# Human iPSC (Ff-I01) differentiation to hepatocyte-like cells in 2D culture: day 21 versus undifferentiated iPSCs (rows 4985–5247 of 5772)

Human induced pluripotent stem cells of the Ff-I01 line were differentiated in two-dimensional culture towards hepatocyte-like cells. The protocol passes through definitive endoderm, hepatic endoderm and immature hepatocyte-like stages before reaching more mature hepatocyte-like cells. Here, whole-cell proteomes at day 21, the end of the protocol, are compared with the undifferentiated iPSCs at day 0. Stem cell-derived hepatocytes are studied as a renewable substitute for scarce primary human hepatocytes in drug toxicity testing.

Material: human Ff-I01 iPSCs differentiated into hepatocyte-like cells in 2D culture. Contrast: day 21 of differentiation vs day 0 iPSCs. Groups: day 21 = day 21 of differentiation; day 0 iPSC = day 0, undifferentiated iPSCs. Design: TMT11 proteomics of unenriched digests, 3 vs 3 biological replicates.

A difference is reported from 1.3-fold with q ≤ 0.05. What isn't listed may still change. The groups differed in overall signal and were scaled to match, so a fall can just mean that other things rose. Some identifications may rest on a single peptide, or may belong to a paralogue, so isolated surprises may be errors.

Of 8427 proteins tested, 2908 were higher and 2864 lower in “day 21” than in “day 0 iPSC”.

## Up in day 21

| gene | name | fold change | same direction in |
| --- | --- | --- | --- |
| PGAM5 | Serine/threonine-protein phosphatase PGAM5, mitochondrial | 1.8-fold | 3/3 |
| SCFD2 | Sec1 family domain-containing protein 2 | 1.8-fold | 3/3 |
| TMTC4 | Protein O-mannosyl-transferase TMTC4 | 1.8-fold | 3/3 |
| COPZ1 | Coatomer subunit zeta-1 | 1.8-fold | 3/3 |
| SPTY2D1 | Protein SPT2 homolog | 1.8-fold | 3/3 |
| RHOBTB3 | Rho-related BTB domain-containing protein 3 | 1.8-fold | 3/3 |
| MON2 | Protein MON2 homolog | 1.8-fold | 3/3 |
| PDSS2 | All trans-polyprenyl-diphosphate synthase PDSS2 | 1.8-fold | 3/3 |
| PTP4A2 | Protein tyrosine phosphatase type IVA 2 | 1.8-fold | 3/3 |
| GOLGA7 | Golgin subfamily A member 7 | 1.8-fold | 3/3 |
| HOOK2 | Protein Hook homolog 2 | 1.8-fold | 3/3 |
| SAP30L | Histone deacetylase complex subunit SAP30L | 1.8-fold | 3/3 |
| ALG6 | Dolichyl pyrophosphate Man9GlcNAc2 alpha-1,3-glucosyltransferase | 1.8-fold | 3/3 |
| TTC3 | E3 ubiquitin-protein ligase TTC3 | 1.8-fold | 3/3 |
| NEDD4L | E3 ubiquitin-protein ligase NEDD4-like | 1.8-fold | 3/3 |
| ARL5B | ADP-ribosylation factor-like protein 5B | 1.8-fold | 3/3 |
| MRPS33 | 28S ribosomal protein S33, mitochondrial | 1.8-fold | 3/3 |
| SEPTIN9 | Septin-9 | 1.8-fold | 3/3 |
| NHERF2 | Na(+)/H(+) exchange regulatory cofactor NHE-RF2 | 1.8-fold | 3/3 |
| MT-ATP8 | ATP synthase F(0) complex subunit 8 | 1.8-fold | 3/3 |
| RPL14 | Large ribosomal subunit protein eL14 | 1.8-fold | 3/3 |
| AURKAIP1 | Small ribosomal subunit protein mS38 | 1.8-fold | 3/3 |
| COL18A1 | Collagen alpha-1(XVIII) chain | 1.8-fold | 3/3 |
| KIF13B | Kinesin-like protein KIF13B | 1.8-fold | 3/3 |
| GDPD1 | Lysophospholipase D GDPD1 | 1.8-fold | 3/3 |
| MAPKAPK5 | MAP kinase-activated protein kinase 5 | 1.8-fold | 3/3 |
| ISOC2 | Isochorismatase domain-containing protein 2, mitochondrial | 1.8-fold | 3/3 |
| RAB12 | Ras-related protein Rab-12 | 1.8-fold | 3/3 |
| COG7 | Conserved oligomeric Golgi complex subunit 7 | 1.8-fold | 3/3 |
| GUSB | Beta-glucuronidase | 1.8-fold | 3/3 |
| NUBPL | Iron-sulfur cluster transfer protein NUBPL | 1.8-fold | 3/3 |
| CC2D1B | Coiled-coil and C2 domain-containing protein 1B | 1.8-fold | 3/3 |
| SLC2A6 | Solute carrier family 2, facilitated glucose transporter member 6 | 1.8-fold | 3/3 |
| COASY | Bifunctional coenzyme A synthase | 1.8-fold | 3/3 |
| GIPC2 | PDZ domain-containing protein GIPC2 | 1.8-fold | 3/3 |
| DEGS1 | Sphingolipid delta(4)-desaturase DES1 | 1.8-fold | 3/3 |
| ZNF593 | Zinc finger protein 593 | 1.8-fold | 3/3 |
| CTSV | Cathepsin L2 | 1.8-fold | 3/3 |
| UFD1 | Ubiquitin recognition factor in ER-associated degradation protein 1 | 1.8-fold | 3/3 |
| RANBP6 | Ran-binding protein 6 | 1.8-fold | 3/3 |
| IGSF3 | Immunoglobulin superfamily member 3 | 1.8-fold | 3/3 |
| PRAF2 | PRA1 family protein 2 | 1.8-fold | 3/3 |
| FBN2 | Fibrillin-2 | 1.8-fold | 3/3 |
| PDE4DIP | Myomegalin | 1.8-fold | 3/3 |
| WDFY2 | WD repeat and FYVE domain-containing protein 2 | 1.8-fold | 3/3 |
| HCCS | Holocytochrome c-type synthase | 1.8-fold | 3/3 |
| PLPP3 | Phospholipid phosphatase 3 | 1.8-fold | 3/3 |
| GDE1 | Glycerophosphodiester phosphodiesterase 1 | 1.8-fold | 3/3 |
| HINT3 | Adenosine 5'-monophosphoramidase HINT3 | 1.8-fold | 3/3 |
| LRATD2 | Protein LRATD2 | 1.8-fold | 3/3 |
| STXBP3 | Syntaxin-binding protein 3 | 1.8-fold | 3/3 |
| GNAI2 | Guanine nucleotide-binding protein G(i) subunit alpha-2 | 1.8-fold | 3/3 |
| SNX7 | Sorting nexin-7 | 1.8-fold | 3/3 |
| TPM4 | Tropomyosin alpha-4 chain | 1.8-fold | 3/3 |
| TMEM223 | Transmembrane protein 223 | 1.8-fold | 3/3 |
| SQSTM1 | Sequestosome-1 | 1.8-fold | 3/3 |
| CLDN3 | Claudin-3 | 1.8-fold | 3/3 |
| LARP4B | La-related protein 4B | 1.8-fold | 3/3 |
| GNPTAB | N-acetylglucosamine-1-phosphotransferase subunits alpha/beta | 1.8-fold | 3/3 |
| ARFIP2 | Arfaptin-2 | 1.8-fold | 3/3 |
| PLTP | Phospholipid transfer protein | 1.8-fold | 3/3 |
| NDUFB11 | NADH dehydrogenase [ubiquinone] 1 beta subcomplex subunit 11, mitochondrial | 1.8-fold | 3/3 |
| MTERF4 | Transcription termination factor 4, mitochondrial | 1.8-fold | 3/3 |
| TMEM260 | Protein O-mannosyl-transferase TMEM260 | 1.8-fold | 3/3 |
| RIGI | Antiviral innate immune response receptor RIG-I | 1.8-fold | 3/3 |
| DNAJC6 | Auxilin | 1.8-fold | 3/3 |
| PDZD8 | PDZ domain-containing protein 8 | 1.8-fold | 3/3 |
| ATP5PB | ATP synthase peripheral stalk subunit b, mitochondrial | 1.8-fold | 3/3 |
| TMX1 | Thioredoxin-related transmembrane protein 1 | 1.8-fold | 3/3 |
| SPECC1 | Cytospin-B | 1.8-fold | 3/3 |
| LCLAT1 | Lysocardiolipin acyltransferase 1 | 1.8-fold | 3/3 |
| INPP5A | Type I inositol 1,4,5-trisphosphate 5-phosphatase | 1.8-fold | 3/3 |
| LRRC8D | Volume-regulated anion channel subunit LRRC8D | 1.8-fold | 3/3 |
| ATP5PF | ATP synthase peripheral stalk subunit F6, mitochondrial | 1.8-fold | 3/3 |
| NDUFS1 | NADH-ubiquinone oxidoreductase 75 kDa subunit, mitochondrial | 1.8-fold | 3/3 |
| AP2A1 | AP-2 complex subunit alpha-1 | 1.7-fold | 3/3 |
| C18orf8 | Regulator of MON1-CCZ1 | 1.7-fold | 3/3 |
| NDUFS3 | NADH dehydrogenase [ubiquinone] iron-sulfur protein 3, mitochondrial | 1.7-fold | 3/3 |
| PORCN | Protein-serine O-palmitoleoyltransferase porcupine | 1.7-fold | 3/3 |
| EVL | Ena/VASP-like protein | 1.7-fold | 3/3 |
| RBM3 | RNA-binding protein 3 | 1.7-fold | 3/3 |
| ACTR3 | Actin-related protein 3 | 1.7-fold | 3/3 |
| UBE2G2 | Ubiquitin-conjugating enzyme E2 G2 | 1.7-fold | 3/3 |
| SPECC1L | Cytospin-A | 1.7-fold | 3/3 |
| TUFM | Elongation factor Tu, mitochondrial | 1.7-fold | 3/3 |
| EPB41L5 | Band 4.1-like protein 5 | 1.7-fold | 3/3 |
| BCORL1 | BCL-6 corepressor-like protein 1 | 1.7-fold | 3/3 |
| MRPS16 | Small ribosomal subunit protein bS16m | 1.7-fold | 3/3 |
| SPTLC2 | Serine palmitoyltransferase 2 | 1.7-fold | 3/3 |
| NUDT6 | Nucleoside diphosphate-linked moiety X motif 6 | 1.7-fold | 3/3 |
| RPS4Y1 | 40S ribosomal protein S4, Y isoform 1 | 1.7-fold | 3/3 |
| ATP6V1C1 | V-type proton ATPase subunit C 1 | 1.7-fold | 3/3 |
| SBF1 | Myotubularin-related protein 5 | 1.7-fold | 3/3 |
| AP2M1 | AP-2 complex subunit mu | 1.7-fold | 3/3 |
| CST1 | Cystatin-SN | 1.7-fold | 3/3 |
| CLCN7 | H(+)/Cl(-) exchange transporter 7 | 1.7-fold | 3/3 |
| NFXL1 | NF-X1-type zinc finger protein NFXL1 | 1.7-fold | 3/3 |
| SFT2D3 | Vesicle transport protein SFT2C | 1.7-fold | 3/3 |
| ECSIT | Evolutionarily conserved signaling intermediate in Toll pathway, mitochondrial | 1.7-fold | 3/3 |
| DNAJC10 | DnaJ homolog subfamily C member 10 | 1.7-fold | 3/3 |
| CACNB4 | Voltage-dependent L-type calcium channel subunit beta-4 | 1.7-fold | 3/3 |
| SLC23A2 | Solute carrier family 23 member 2 | 1.7-fold | 3/3 |
| CAPNS1 | Calpain small subunit 1 | 1.7-fold | 3/3 |
| DNAJC11 | DnaJ homolog subfamily C member 11 | 1.7-fold | 3/3 |
| ATP6V1F | V-type proton ATPase subunit F | 1.7-fold | 3/3 |
| NDUFS5 | NADH dehydrogenase [ubiquinone] iron-sulfur protein 5 | 1.7-fold | 3/3 |
| SPG7 | Mitochondrial inner membrane m-AAA protease component paraplegin | 1.7-fold | 3/3 |
| MTM1 | Myotubularin | 1.7-fold | 3/3 |
| ERCC6 | DNA excision repair protein ERCC-6 | 1.7-fold | 3/3 |
| SERPINB6 | Serpin B6 | 1.7-fold | 3/3 |
| POM121C | Nuclear envelope pore membrane protein POM 121C | 1.7-fold | 3/3 |
| TFB2M | Dimethyladenosine transferase 2, mitochondrial | 1.7-fold | 3/3 |
| ARL4D | ADP-ribosylation factor-like protein 4D | 1.7-fold | 3/3 |
| OGFR | Opioid growth factor receptor | 1.7-fold | 3/3 |
| TAGLN | Transgelin | 1.7-fold | 3/3 |
| NDUFAF1 | Complex I intermediate-associated protein 30, mitochondrial | 1.7-fold | 3/3 |
| TUFT1 | Tuftelin | 1.7-fold | 3/3 |
| C14orf2 | 6.8 kDa mitochondrial proteolipid | 1.7-fold | 3/3 |
| ATG9A | Autophagy-related protein 9A | 1.7-fold | 3/3 |
| FAM120A | Constitutive coactivator of PPAR-gamma-like protein 1 | 1.7-fold | 3/3 |
| PLD1 | Phospholipase D1 | 1.7-fold | 3/3 |
| LRRFIP2 | Leucine-rich repeat flightless-interacting protein 2 | 1.7-fold | 3/3 |
| RAP2B | Ras-related protein Rap-2b | 1.7-fold | 3/3 |
| KBTBD11 | Kelch repeat and BTB domain-containing protein 11 | 1.7-fold | 3/3 |
| PARS2 | Probable proline--tRNA ligase, mitochondrial | 1.7-fold | 3/3 |
| KANK1 | KN motif and ankyrin repeat domain-containing protein 1 | 1.7-fold | 3/3 |
| KCTD5 | BTB/POZ domain-containing protein KCTD5 | 1.7-fold | 3/3 |
| FBXL20 | F-box/LRR-repeat protein 20 | 1.7-fold | 3/3 |
| HLA-DRB1 | HLA class II histocompatibility antigen, DRB1 beta chain | 1.7-fold | 3/3 |
| COPB1 | Coatomer subunit beta | 1.7-fold | 3/3 |
| HSPA9 | Stress-70 protein, mitochondrial | 1.7-fold | 3/3 |
| PKN2 | Serine/threonine-protein kinase N2 | 1.7-fold | 3/3 |

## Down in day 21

| gene | name | fold change | same direction in |
| --- | --- | --- | --- |
| TAF9 | Transcription initiation factor TFIID subunit 9 | 1.6-fold | 3/3 |
| LENG8 | Leukocyte receptor cluster member 8 | 1.6-fold | 3/3 |
| TRAPPC6B | Trafficking protein particle complex subunit 6B | 1.6-fold | 3/3 |
| SH3PXD2B | SH3 and PX domain-containing protein 2B | 1.6-fold | 3/3 |
| RRP9 | U3 small nucleolar RNA-interacting protein 2 | 1.6-fold | 3/3 |
| FAM32A | Protein FAM32A | 1.6-fold | 3/3 |
| DBN1 | Drebrin | 1.6-fold | 3/3 |
| RNPS1 | RNA-binding protein with serine-rich domain 1 | 1.6-fold | 3/3 |
| HMGCS1 | Hydroxymethylglutaryl-CoA synthase, cytoplasmic | 1.6-fold | 3/3 |
| SMAD2 | Mothers against decapentaplegic homolog 2 | 1.6-fold | 3/3 |
| RNF41 | E3 ubiquitin-protein ligase NRDP1 | 1.6-fold | 3/3 |
| ZBTB21 | Zinc finger and BTB domain-containing protein 21 | 1.6-fold | 3/3 |
| BRIX1 | Ribosome biogenesis protein BRX1 homolog | 1.6-fold | 3/3 |
| ANKHD1 | Ankyrin repeat and KH domain-containing protein 1 | 1.6-fold | 3/3 |
| PAPD5 | Non-canonical poly(A) RNA polymerase PAPD5 | 1.6-fold | 3/3 |
| PAF1 | RNA polymerase II-associated factor 1 homolog | 1.6-fold | 3/3 |
| WBP11 | WW domain-binding protein 11 | 1.6-fold | 3/3 |
| ZYX | Zyxin | 1.6-fold | 3/3 |
| ABT1 | Activator of basal transcription 1 | 1.6-fold | 3/3 |
| DDX55 | ATP-dependent RNA helicase DDX55 | 1.6-fold | 3/3 |
| PPP2R5C | Serine/threonine-protein phosphatase 2A 56 kDa regulatory subunit gamma isoform | 1.6-fold | 3/3 |
| SESTD1 | SEC14 domain and spectrin repeat-containing protein 1 | 1.6-fold | 3/3 |
| CNN2 | Calponin | 1.6-fold | 3/3 |
| RPS5 | 40S ribosomal protein S5 | 1.6-fold | 3/3 |
| SENP3 | Sentrin-specific protease 3 | 1.6-fold | 3/3 |
| RPS20 | Small ribosomal subunit protein uS10 | 1.6-fold | 3/3 |
| TAF5 | Transcription initiation factor TFIID subunit 5 | 1.6-fold | 3/3 |
| SIRT6 | NAD-dependent protein deacylase sirtuin-6 | 1.6-fold | 3/3 |
| DOCK1 | Dedicator of cytokinesis protein 1 | 1.6-fold | 3/3 |
| H1-5 | Histone H1.5 | 1.6-fold | 3/3 |
| BACH1 | Transcription regulator protein BACH1 | 1.6-fold | 3/3 |
| FERMT2 | Fermitin family homolog 2 | 1.6-fold | 3/3 |
| ACP1 | Low molecular weight phosphotyrosine protein phosphatase | 1.6-fold | 3/3 |
| PCF11 | Pre-mRNA cleavage complex 2 protein Pcf11 | 1.6-fold | 3/3 |
| NDE1 | Nuclear distribution protein nudE homolog 1 | 1.6-fold | 3/3 |
| MAPKAPK2 | MAP kinase-activated protein kinase 2 | 1.6-fold | 3/3 |
| HNRNPM | Heterogeneous nuclear ribonucleoprotein M | 1.6-fold | 3/3 |
| TUBGCP2 | Gamma-tubulin complex component 2 | 1.6-fold | 3/3 |
| GNL3 | Guanine nucleotide-binding protein-like 3 | 1.6-fold | 3/3 |
| DYNC1LI1 | Cytoplasmic dynein 1 light intermediate chain 1 | 1.6-fold | 3/3 |
| RBM10 | RNA-binding protein 10 | 1.6-fold | 3/3 |
| XRCC1 | DNA repair protein XRCC1 | 1.6-fold | 3/3 |
| PPP3CA | Protein phosphatase 3 catalytic subunit alpha | 1.6-fold | 3/3 |
| SMG6 | Telomerase-binding protein EST1A | 1.6-fold | 3/3 |
| FN3KRP | Ketosamine-3-kinase | 1.6-fold | 3/3 |
| REPS1 | RalBP1-associated Eps domain-containing protein 1 | 1.6-fold | 3/3 |
| RPS18 | Small ribosomal subunit protein uS13 | 1.6-fold | 3/3 |
| IK | Protein Red | 1.6-fold | 3/3 |
| EEFSEC | Selenocysteine-specific elongation factor | 1.6-fold | 3/3 |
| FGFR3 | Fibroblast growth factor receptor 3 | 1.6-fold | 3/3 |
| NGDN | Neuroguidin | 1.6-fold | 3/3 |
| EIF2B3 | Translation initiation factor eIF2B subunit gamma | 1.6-fold | 3/3 |
| PANK4 | 4'-phosphopantetheine phosphatase | 1.6-fold | 3/3 |
| METTL14 | N(6)-adenosine-methyltransferase non-catalytic subunit METTL14 | 1.6-fold | 3/3 |
| GDPGP1 | GDP-D-glucose phosphorylase 1 | 1.6-fold | 3/3 |
| MOCS3 | Adenylyltransferase and sulfurtransferase MOCS3 | 1.6-fold | 3/3 |
| NUPL1 | Nucleoporin p58/p45 | 1.6-fold | 3/3 |
| MAP4K4 | Mitogen-activated protein kinase kinase kinase kinase 4 | 1.6-fold | 3/3 |
| CPNE3 | Copine-3 | 1.6-fold | 3/3 |
| KYAT3 | Kynurenine--oxoglutarate transaminase 3 | 1.6-fold | 3/3 |
| NUTF2 | Nuclear transport factor 2 | 1.6-fold | 3/3 |
| TFIP11 | Tuftelin-interacting protein 11 | 1.6-fold | 3/3 |
| CTNNBL1 | Beta-catenin-like protein 1 | 1.6-fold | 3/3 |
| CERT1 | Ceramide transfer protein | 1.6-fold | 3/3 |
| MED6 | Mediator of RNA polymerase II transcription subunit 6 | 1.6-fold | 3/3 |
| GGA2 | ADP-ribosylation factor-binding protein GGA2 | 1.6-fold | 3/3 |
| PIP4K2B | Phosphatidylinositol 5-phosphate 4-kinase type-2 beta | 1.6-fold | 3/3 |
| TP53I3 | Quinone oxidoreductase PIG3 | 1.6-fold | 3/3 |
| EIF6 | Eukaryotic translation initiation factor 6 | 1.6-fold | 3/3 |
| WASHC5 | WASH complex subunit 5 | 1.6-fold | 3/3 |
| PIK3R2 | Phosphatidylinositol 3-kinase regulatory subunit beta | 1.6-fold | 3/3 |
| POP4 | Ribonuclease P protein subunit p29 | 1.6-fold | 3/3 |
| SMPDL3B | Acid sphingomyelinase-like phosphodiesterase 3b | 1.6-fold | 3/3 |
| PAFAH1B1 | Platelet-activating factor acetylhydrolase IB subunit beta | 1.6-fold | 3/3 |
| WDR82 | WD repeat-containing protein 82 | 1.6-fold | 3/3 |
| NXT1 | NTF2-related export protein 1 | 1.6-fold | 3/3 |
| SPAG5 | Sperm-associated antigen 5 | 1.6-fold | 3/3 |
| ISY1 | Pre-mRNA-splicing factor ISY1 homolog | 1.6-fold | 3/3 |
| CCDC91 | Coiled-coil domain-containing protein 91 | 1.6-fold | 3/3 |
| USP8 | Ubiquitin carboxyl-terminal hydrolase 8 | 1.6-fold | 3/3 |
| DIS3 | Exosome complex exonuclease RRP44 | 1.6-fold | 3/3 |
| HNRNPC | Heterogeneous nuclear ribonucleoproteins C1/C2 | 1.6-fold | 3/3 |
| STAT3 | Signal transducer and activator of transcription 3 | 1.6-fold | 3/3 |
| TPR | Nucleoprotein TPR | 1.6-fold | 3/3 |
| RPS19BP1 | Active regulator of SIRT1 | 1.6-fold | 3/3 |
| YKT6 | Synaptobrevin homolog YKT6 | 1.6-fold | 3/3 |
| TRAPPC2L | Trafficking protein particle complex subunit 2-like protein | 1.6-fold | 3/3 |
| TSTD1 | Thiosulfate:glutathione sulfurtransferase | 1.6-fold | 3/3 |
| KIF2A | Kinesin-like protein KIF2A | 1.6-fold | 3/3 |
| SF3A2 | Splicing factor 3A subunit 2 | 1.6-fold | 3/3 |
| SEH1L | Nucleoporin SEH1 | 1.6-fold | 3/3 |
| INTS11 | Integrator complex subunit 11 | 1.6-fold | 3/3 |
| NSA2 | Ribosome biogenesis protein NSA2 homolog | 1.6-fold | 3/3 |
| PIK3R4 | Phosphoinositide 3-kinase regulatory subunit 4 | 1.6-fold | 3/3 |
| RNF113A | E3 ubiquitin-protein ligase RNF113A | 1.6-fold | 3/3 |
| USP34 | Ubiquitin carboxyl-terminal hydrolase 34 | 1.6-fold | 3/3 |
| HARS1 | Histidine--tRNA ligase, cytoplasmic | 1.6-fold | 3/3 |
| USF2 | Upstream stimulatory factor 2 | 1.6-fold | 3/3 |
| ECHDC3 | Enoyl-CoA hydratase domain-containing protein 3, mitochondrial | 1.6-fold | 3/3 |
| PPIL2 | RING-type E3 ubiquitin-protein ligase PPIL2 | 1.6-fold | 3/3 |
| CCNK | Cyclin-K | 1.6-fold | 3/3 |
| WDR5 | WD repeat-containing protein 5 | 1.6-fold | 3/3 |
| PPP3CB | Serine/threonine-protein phosphatase 2B catalytic subunit beta isoform | 1.6-fold | 3/3 |
| RBM26 | RNA-binding protein 26 | 1.6-fold | 3/3 |
| PHIP | PH-interacting protein | 1.6-fold | 3/3 |
| RPS23 | Small ribosomal subunit protein uS12 | 1.6-fold | 3/3 |
| ACAT2 | Acetyl-CoA acetyltransferase, cytosolic | 1.6-fold | 3/3 |
| LRRC47 | Leucine-rich repeat-containing protein 47 | 1.6-fold | 3/3 |
| TUBG1 | Tubulin gamma-1 chain | 1.6-fold | 3/3 |
| TASOR2 | Protein TASOR 2 | 1.6-fold | 3/3 |
| GIGYF2 | GRB10-interacting GYF protein 2 | 1.6-fold | 3/3 |
| UTP20 | Small subunit processome component 20 homolog | 1.6-fold | 3/3 |
| NIBAN1 | Protein Niban 1 | 1.6-fold | 3/3 |
| CDK18 | Cyclin-dependent kinase 18 | 1.6-fold | 3/3 |
| LRPPRC | Leucine-rich PPR motif-containing protein, mitochondrial | 1.6-fold | 3/3 |
| TMED8 | Protein TMED8 | 1.6-fold | 3/3 |
| PRPF19 | Pre-mRNA-processing factor 19 | 1.6-fold | 3/3 |
| TXNIP | Thioredoxin-interacting protein | 1.6-fold | 3/3 |
| RPSA | 40S ribosomal protein SA | 1.6-fold | 3/3 |
| NARS1 | Asparagine--tRNA ligase, cytoplasmic | 1.6-fold | 3/3 |
| UBE2V2 | Ubiquitin-conjugating enzyme E2 variant 2 | 1.6-fold | 3/3 |
| AP4S1 | AP-4 complex subunit sigma-1 | 1.6-fold | 3/3 |
| RRP7A | Ribosomal RNA-processing protein 7 homolog A | 1.6-fold | 3/3 |
| PSMA2 | Proteasome subunit alpha type-2 | 1.6-fold | 3/3 |
| WDR33 | pre-mRNA 3' end processing protein WDR33 | 1.5-fold | 3/3 |
| NIP7 | 60S ribosome subunit biogenesis protein NIP7 homolog | 1.5-fold | 3/3 |
| RBM12B | RNA-binding protein 12B | 1.5-fold | 3/3 |
| UTP11 | Probable U3 small nucleolar RNA-associated protein 11 | 1.5-fold | 3/3 |
| DDX41 | Probable ATP-dependent RNA helicase DDX41 | 1.5-fold | 3/3 |
| ZMAT2 | Zinc finger matrin-type protein 2 | 1.5-fold | 3/3 |
| BSG | Basigin | 1.5-fold | 3/3 |